Title: FABP7 Fatty acid-binding protein, brain in Bos taurus

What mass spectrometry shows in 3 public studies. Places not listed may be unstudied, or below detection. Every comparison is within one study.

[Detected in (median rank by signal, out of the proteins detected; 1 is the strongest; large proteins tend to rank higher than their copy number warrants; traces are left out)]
  vitreous humor: #490 of 1200 (1 study)
  cerebral cortex: #500 of 1200 (1 study)
  arcuate nucleus: #2200 of 4300 (1 study)